Os04g0435700 – OSJNBa0006B20.1 protein in Oryza sativa

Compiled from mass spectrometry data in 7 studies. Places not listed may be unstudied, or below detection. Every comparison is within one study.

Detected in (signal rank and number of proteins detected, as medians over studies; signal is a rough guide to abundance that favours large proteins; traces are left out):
  seedling; #260 of 4200 (1 study)
  shoot (Oryza sativa with Rhizoctonia solani); #300 of 4300 (1 study)
  shoot; #310 of 4300 (1 study)
  leaf; #450 of 7500 (5 studies, 250 to 900)
  seed; #3600 of 6000 (1 study)

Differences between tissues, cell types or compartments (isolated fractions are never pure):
  seed vs leaf, in Oryza sativa: 6.4-fold lower (n=3)